# Ceramide synthase 2 (CERS2) in Homo sapiens (entries 1 to 247 of 742)

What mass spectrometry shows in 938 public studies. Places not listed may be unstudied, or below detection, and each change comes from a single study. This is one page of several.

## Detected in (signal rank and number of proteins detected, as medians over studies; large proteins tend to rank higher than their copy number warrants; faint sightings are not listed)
  meibomian gland carcinoma cells	no. 71 of 3800 (1 study)
  bile duct	no. 310 of 4600 (1 study)
  MCF7-TR cells	no. 210 of 1300 (1 study)
  prostate cancer organoids	no. 600 of 7100 (1 study)
  Huh7 cells (Homo sapiens with MERS coronavirus)	no. 650 of 6900 (1 study)
  diffuse intrinsic pontine glioma cells	no. 540 of 3300 (1 study)
  induced hepatocytes	no. 730 of 5900 (1 study)
  143B cells	no. 680 of 4500 (1 study)
  glioma stem cells	no. 870 of 7000 (3 studies, 540 to 1900)
  TT cells	no. 940 of 8100 (1 study)
  DU145 cells	no. 830 of 6200 (2 studies, 700 to 960)
  D283 Med cells	no. 1000 of 9600 (1 study)
  A549-ACE2 cells (Homo sapiens with Severe acute respiratory syndrome-related coronavirus)	no. 810 of 5700 (1 study)
  hepatocyte spheroids	no. 610 of 3200 (3 studies, 500 to 890)
  Huh7 cells (Homo sapiens with SARS coronavirus)	no. 880 of 6500 (1 study)
  prostate tumor orthograft (Homo sapiens with Mus musculus)	no. 610 of 3000 (1 study)
  NCI-H23 cells	no. 880 of 6100 (2 studies, 560 to 1200)
  primary hepatocytes	no. 850 of 4900 (3 studies, 770 to 890)
  OV231 cells	no. 1100 of 7200 (1 study)
  cultured cancer cells	no. 1200 of 8300 (1 study)
  Huh7 cells (Homo sapiens with Dengue virus)	no. 560 of 1800 (1 study)
  Panc-1 cells	no. 1100 of 6600 (5 studies, 620 to 1600)
  Huh7 cells	no. 1100 of 7000 (12 studies, middle half 700 to 1700)
  HEK293T cells (Homo sapiens with Severe acute respiratory syndrome coronavirus 2)	no. 960 of 5200 (1 study)
  AMO-1 cells	no. 970 of 5300 (1 study)
  Huh-7 Lunet cells	no. 700 of 2700 (1 study)
  HCCLM3 cells	no. 1100 of 5800 (1 study)
  hepatocytes	no. 840 of 3500 (7 studies, 560 to 2000)
  low-grade serous ovarian cancer cells	no. 820 of 3400 (1 study)
  SaOS-2 cells	no. 1200 of 7000 (1 study)
  H1944 cells	no. 760 of 2700 (1 study)
  NUGC-4 cells	no. 710 of 2300 (1 study)
  LM3 cells	no. 1100 of 5300 (1 study)
  patient-derived tumoroids	no. 1200 of 6600 (1 study)
  breast tumor	no. 1000 of 4600 (5 studies, 870 to 3000)
  CD8+ CAR-T cells	no. 1200 of 6400 (1 study)
  QBI-293 cells	no. 1300 of 7000 (1 study)
  CuFi-5 cells	no. 930 of 3700 (1 study)
  platelets	no. 910 of 3500 (5 studies, 500 to 1300)
  pancreatic cancer cells	no. 1200 of 6300 (3 studies, 860 to 3500)
  hepatocyte-like cells	no. 910 of 3300 (1 study)
  BxPC-3 cells	no. 930 of 3300 (3 studies, 920 to 1500)
  MKN45 cells	no. 800 of 2400 (1 study)
  liver	no. 1100 of 4700 (19 studies, middle half 670 to 1500)
  MNT-1 cells	no. 1300 of 5800 (2 studies, 1200 to 1300)
  blood outgrowth endothelial cells	no. 1500 of 8300 (1 study)
  amniotic fluid cells	no. 860 of 2700 (1 study)
  glioblastoma stem cells	no. 900 of 2900 (2 studies, 660 to 1200)
  jejunal enteroids	no. 1400 of 6700 (1 study)
  HT-1080 cells	no. 1200 of 5000 (5 studies, 670 to 4100)
  OMM2.3 cells	no. 980 of 3300 (1 study)
  brain endothelial cells	no. 1600 of 8500 (1 study)
  MDA-MB-415 cells	no. 1100 of 4000 (1 study)
  hepatic progenitor cells	no. 1000 of 3400 (1 study)
  LN-229 cells	no. 930 of 2900 (1 study)
  bladder cancer cell lines	no. 1200 of 4900 (1 study)
  OCI-AML3 cells	no. 1100 of 4300 (3 studies, 980 to 2300)
  aortic endothelial cells	no. 1600 of 8600 (1 study)
  SF188 cells	no. 920 of 2800 (1 study)
  HLE-B3 cells	no. 1200 of 4600 (1 study)
  HT-29 cells	no. 1500 of 7500 (5 studies, 320 to 4500)
  MCF-7 cells	no. 1200 of 4600 (29 studies, middle half 810 to 1600)
  293T cells	no. 1600 of 7600 (1 study)
  MUTZ-3 cells	no. 1200 of 4200 (1 study)
  OE33 cells	no. 1200 of 4600 (2 studies, 1100 to 1300)
  Huh7 cells (Homo sapiens with Poliovirus)	no. 760 of 1800 (1 study)
  Calu-3 cells	no. 1600 of 7400 (2 studies, 1100 to 2000)
  AC16 cells	no. 1500 of 6500 (2 studies, 1300 to 1600)
  KGN cells	no. 1200 of 4100 (3 studies, 930 to 2300)
  Huh7 cells (Homo sapiens with Severe acute respiratory syndrome coronavirus 2)	no. 1400 of 5900 (2 studies, 590 to 2200)
  liver endothelial cells	no. 1700 of 8400 (1 study)
  293T cells (Homo sapiens with Severe acute respiratory syndrome coronavirus 2)	no. 1600 of 7600 (1 study)
  1321N1 cells	no. 1900 of 11000 (1 study)
  colorectal cancer organoids	no. 1500 of 6200 (3 studies, 1300 to 4100)
  Huh1 cells	no. 1400 of 5900 (2 studies, 1400 to 1500)
  kidney endothelial cells	no. 1700 of 8500 (1 study)
  LS1034 cells	no. 1700 of 7900 (1 study)
  T-REx-293 cells	no. 1600 of 7100 (2 studies, 1500 to 1600)
  OVCAR-3 cells	no. 1800 of 8700 (2 studies, 1700 to 1800)
  DKFZ-BT66 cells	no. 1400 of 5700 (1 study)
  RCC4 cells	no. 1500 of 6300 (1 study)
  UM-UC-3 cells	no. 1400 of 5200 (1 study)
  SU.86.86 cells	no. 1700 of 7900 (1 study)
  liver sinusoidal endothelial cells	no. 1600 of 6800 (1 study)
  QH cells	no. 1100 of 3500 (1 study)
  H460 cells	no. 1300 of 4800 (2 studies, 540 to 2100)
  BLM cells	no. 1700 of 7700 (1 study)
  lung endothelial cells	no. 1800 of 8500 (1 study)
  A431 cells	no. 1700 of 7900 (3 studies, 1400 to 2300)
  PC-3 cells	no. 1600 of 6400 (9 studies, middle half 850 to 1800)
  THP-1 cells (Homo sapiens with Mycobacterium marinum)	no. 1100 of 3100 (1 study)
  HL-60 cells	no. 1300 of 4600 (4 studies, 740 to 2100)
  AML cells	no. 1500 of 6000 (3 studies, 1100 to 2400)
  OE19 cells	no. 1100 of 3200 (1 study)
  MCF10A cells	no. 1500 of 5600 (9 studies, middle half 1300 to 1800)
  cardiac endothelial cells	no. 1800 of 8400 (1 study)
  HGEK-16 gingival keratinocytes (Homo sapiens with Aggregatibacter aphrophilus with Aggregatibacter actinomycetemcomitans)	no. 1200 of 3300 (1 study)
  OMM2.5 cells	no. 1200 of 3400 (1 study)
  astrocytes (Homo sapiens with Severe acute respiratory syndrome coronavirus 2)	no. 1500 of 5600 (1 study)
  granulosa cells	no. 1300 of 4000 (4 studies, 1100 to 1900)
  astrocytes (Homo sapiens with Human immunodeficiency virus 1 with Severe acute respiratory syndrome coronavirus 2)	no. 1500 of 5600 (1 study)
  HFF-1 cells	no. 1400 of 4700 (4 studies, 1200 to 1800)
  C-28/I2 cells	no. 1300 of 3800 (1 study)
  K562 cells	no. 1600 of 6100 (18 studies, middle half 1100 to 2200)
  hepatic stellate cells	no. 1600 of 6400 (1 study)
  HFE145 cells	no. 1000 of 2400 (1 study)
  HFF-1 cells (Homo sapiens with Human betaherpesvirus 5)	no. 1500 of 5100 (1 study)
  endothelial colony forming cells	no. 1900 of 8300 (1 study)
  liver spheroids	no. 1200 of 3700 (2 studies, 840 to 1600)
  SK-MEL-147 cells	no. 1800 of 8000 (1 study)
  T47D cells	no. 1400 of 4700 (6 studies, 680 to 3400)
  NBL-S cells	no. 1300 of 3900 (1 study)
  Huh7 cells (Homo sapiens with Zika virus)	no. 880 of 1800 (1 study)
  metastatic pancreatic ductal adenocarcinoma tumor	no. 1700 of 7000 (1 study)
  UT-7 cells	no. 1600 of 5900 (1 study)
  Caco-2 cells	no. 1400 of 4500 (5 studies, 230 to 1600)
  myotubes	no. 1400 of 4800 (1 study)
  kidney organoids	no. 1300 of 3800 (2 studies, 740 to 1800)
  prostate cancer cells	no. 1900 of 8400 (2 studies, 1600 to 2200)
  Calu-3 cells (Homo sapiens with Severe acute respiratory syndrome coronavirus 2)	no. 1800 of 7400 (4 studies, 1200 to 4300)
  bronchoalveolar lavage fluid	no. 1400 of 4600 (1 study)
  NCI-H1975 cells	no. 1600 of 5500 (2 studies, 1500 to 1600)
  intestinal organoid monolayers (Homo sapiens with microbial community)	no. 1700 of 6300 (1 study)
  PLB-985 cells	no. 1600 of 5900 (1 study)
  MFM223 and MDA-MB-231 cells	no. 1800 of 6900 (1 study)
  HGEK-16 gingival keratinocytes	no. 1200 of 3100 (1 study)
  skin fibroblasts	no. 1400 of 4500 (6 studies, 830 to 1900)
  proximal tubular epithelial cells	no. 1700 of 6400 (1 study)
  gastric cancer cell lines	no. 1900 of 7500 (1 study)
  22Rv1 cells	no. 1600 of 5600 (6 studies, 820 to 2800)
  HGEK-16 gingival keratinocytes (Homo sapiens with Aggregatibacter aphrophilus)	no. 1200 of 3300 (1 study)
  THP-1 macrophages	no. 1500 of 4800 (8 studies, middle half 1100 to 2100)
  Caco-2 cells (Homo sapiens with Severe acute respiratory syndrome coronavirus 2)	no. 1600 of 5200 (3 studies, 1400 to 2100)
  SU-DIPGXIII cells	no. 1100 of 2600 (1 study)
  cholangiocytes	no. 1900 of 7500 (1 study)
  HEK293A cells	no. 1400 of 4400 (1 study)
  OPM-2 cells	no. 2000 of 8100 (1 study)
  SH-SY5Y cells	no. 1900 of 7500 (12 studies, middle half 1200 to 2600)
  CD4+ T cells	no. 1900 of 7700 (2 studies, 1000 to 2800)
  jejunal enterocytes	no. 1700 of 6200 (1 study)
  IMR-90 cells	no. 1900 of 7500 (1 study)
  HGEK-16 gingival keratinocytes (Homo sapiens with Aggregatibacter actinomycetemcomitans)	no. 1300 of 3300 (1 study)
  UMRC-2 cells	no. 1100 of 2400 (1 study)
  Expi293F cells	no. 1300 of 3400 (1 study)
  pancreatic tumor	no. 2000 of 8200 (2 studies, 1600 to 2400)
  HEL92.1.7 cells	no. 1700 of 5800 (1 study)
  tumor pericytes	no. 1700 of 5600 (1 study)
  astrocytes	no. 1500 of 4800 (2 studies, 1400 to 1600)
  PC-3 and PC-3M cells	no. 1100 of 2600 (1 study)
  BE(2)-C cells	no. 1600 of 5400 (2 studies, 940 to 2300)
  pancreatic stellate cells	no. 1500 of 4200 (1 study)
  HepG2 cells	no. 1700 of 6000 (20 studies, middle half 1300 to 2000)
  monocyte-derived macrophages	no. 1700 of 5700 (7 studies, 1000 to 2500)
  AML blasts	no. 1700 of 5800 (2 studies, 940 to 2500)
  RPE1 cells	no. 1500 of 4600 (3 studies, 1200 to 1900)
  bone marrow stromal stem cells	no. 1400 of 3700 (1 study)
  HSMM-C3 cells	no. 1500 of 4100 (1 study)
  SKOV3-IP1 cells	no. 1800 of 6300 (1 study)
  intracellular in epithelial cells (Pseudomonas aeruginosa with Homo sapiens)	no. 1500 of 4200 (1 study)
  SK-HEP-1 cells	no. 1400 of 3600 (1 study)
  A549 cells (Homo sapiens with Severe acute respiratory syndrome coronavirus 2)	no. 1400 of 3600 (3 studies, 1000 to 4400)
  lung microvascular endothelial cells	no. 1600 of 4600 (1 study)
  NCI-H2030 cells	no. 1700 of 5600 (2 studies, 1100 to 2300)
  jejunal mucosa	no. 1900 of 6400 (1 study)
  iPSC-derived endothelial cells	no. 1900 of 6700 (1 study)
  EGI-1 cells	no. 1800 of 5800 (1 study)
  THP-1 cells	no. 1600 of 5000 (14 studies, middle half 1300 to 2100)
  Hs 766T cells	no. 1200 of 2700 (1 study)
  RD cells	no. 2100 of 7700 (2 studies, 1800 to 2300)
  iPSC-derived astrocytes	no. 1900 of 6800 (4 studies, 1600 to 2100)
  MCF7 and T47D cells	no. 2000 of 7400 (1 study)
  SW480 cells	no. 2000 of 7200 (6 studies, 1500 to 4500)
  VCaP cells	no. 1900 of 6300 (2 studies, 1600 to 2100)
  A375 cells	no. 1800 of 6000 (13 studies, middle half 1500 to 2100)
  92-1 cells	no. 1300 of 2900 (1 study)
  foreskin fibroblasts	no. 1300 of 3000 (3 studies, 1300 to 4600)
  blood platelets	no. 1200 of 2600 (4 studies, 920 to 2700)
  A375R cells	no. 1800 of 5600 (1 study)
  LNCaP cells	no. 1800 of 6000 (7 studies, 730 to 2800)
  OV81.2 cells	no. 2000 of 7200 (1 study)
  SK-MEL-2 cells	no. 1900 of 6600 (1 study)
  A549 cells	no. 1900 of 6300 (26 studies, middle half 1200 to 2900)
  urothelial tumoroids	no. 1500 of 3800 (1 study)
  VL-17A cells	no. 1900 of 6100 (1 study)
  1411H cells	no. 1100 of 2100 (1 study)
  dermal fibroblasts	no. 1800 of 5700 (9 studies, middle half 1700 to 2000)
  HepaRG cells	no. 1200 of 2300 (2 studies, 950 to 1400)
  HFF-1 cells (Homo sapiens with Monkeypox virus)	no. 1300 of 3000 (1 study)
  A549 cells (Homo sapiens with Influenza B virus)	no. 1800 of 5300 (1 study)
  A549 cells (Homo sapiens with Human adenovirus C serotype 5)	no. 1800 of 5600 (1 study)
  JHOC-5 cells	no. 2000 of 6900 (2 studies, 1200 to 2800)
  HUVEC	no. 2000 of 6500 (5 studies, 1700 to 2500)
  peripheral blood leukocytes	no. 1600 of 4100 (1 study)
  blood	no. 1400 of 3400 (1 study)
  trophectoderm stem cells	no. 1400 of 3000 (1 study)
  B-ALL cells	no. 1100 of 1800 (1 study)
  pericytes	no. 2000 of 6500 (1 study)
  neural stem cells	no. 2300 of 8400 (2 studies, 2100 to 2500)
  LS174T cells	no. 1900 of 6000 (1 study)
  HEK293 cells	no. 2000 of 6500 (40 studies, middle half 1500 to 2500)
  iPSC-derived cardiac cells	no. 2100 of 6800 (1 study)
  SeAx cells	no. 1500 of 3500 (1 study)
  AGS cells	no. 1800 of 5300 (3 studies, 1800 to 2200)
  activated CD4+ T cells	no. 1500 of 3400 (1 study)
  H1299 cells	no. 2200 of 7300 (3 studies, 1300 to 2300)
  exocrine pancreas	no. 1900 of 5800 (2 studies, 1800 to 2100)
  HMC3 cells	no. 2300 of 8100 (2 studies, 1200 to 3400)
  glioblastoma cells	no. 2000 of 6400 (5 studies, 1100 to 3200)
  3D bone model	no. 1500 of 3300 (1 study)
  SUIT-2 cells	no. 1300 of 2500 (1 study)
  N/TERT-1 keratinocytes	no. 2100 of 6900 (1 study)
  ME-1 cells	no. 2000 of 5800 (1 study)
  Kasumi-1 cells	no. 1900 of 5200 (2 studies, 1600 to 2200)
  NB1 cells	no. 2400 of 8300 (2 studies, 1800 to 2900)
  LP-1 cells	no. 2300 of 8100 (1 study)
  MDA-MB-231 cells	no. 1700 of 4600 (30 studies, middle half 1300 to 2300)
  HFFF2 cells (Homo sapiens with Human betaherpesvirus 5)	no. 2100 of 6800 (1 study)
  RPMI-8226 cells	no. 2000 of 6200 (2 studies, 1600 to 2500)
  hTERT RPE-1 cells	no. 2300 of 7800 (2 studies, 2000 to 2600)
  MIA PaCa-2 cells	no. 2000 of 6100 (9 studies, middle half 1300 to 2600)
  HEK293T cells	no. 2000 of 6000 (28 studies, middle half 1500 to 2600)
  microglia	no. 2200 of 7200 (1 study)
  PNT1A cells	no. 1900 of 5300 (1 study)
  lung adenocarcinoma cells	no. 2200 of 7100 (2 studies, 1800 to 2700)
  ERα-CALUX cells	no. 1800 of 4700 (1 study)
  urothelial tumor cells	no. 1600 of 3700 (1 study)
  acute myeloid leukemia cells	no. 1700 of 4300 (1 study)
  pancreatic duct-like organoids	no. 1700 of 4200 (1 study)
  ovarian clear cell carcinoma cells	no. 2100 of 6100 (1 study)
  U-87 MG cells	no. 2300 of 7400 (3 studies, 890 to 2500)
  monocytes	no. 1400 of 2800 (1 study)
  SK-OV-3 cells	no. 1800 of 4400 (4 studies, 960 to 2000)
  MM.1S cells	no. 2000 of 5900 (7 studies, 970 to 5600)
  LPS141 cells	no. 2200 of 6600 (1 study)
  DLD-1 cells	no. 2200 of 6600 (5 studies, 1700 to 3600)
  PL-21 cells	no. 2000 of 5700 (1 study)
  esophagus	no. 1200 of 1900 (1 study)
  VM-Cub-1 cells	no. 1300 of 2400 (1 study)
  KG-1 cells	no. 2100 of 6000 (1 study)
  WM239A cells	no. 2300 of 7200 (1 study)
  enteroids	no. 2100 of 6300 (1 study)
  HCT116 cells	no. 2000 of 5400 (29 studies, middle half 1800 to 2500)
  SET-2 cells	no. 2100 of 5900 (1 study)
  HaCaT cells	no. 2500 of 8400 (3 studies, 2300 to 3800)
  SUM159PT cells	no. 2000 of 5600 (4 studies, 1300 to 3600)
  U2OS cells	no. 2200 of 6500 (12 studies, middle half 1700 to 2700)
  bone marrow plasma cells	no. 1700 of 3900 (1 study)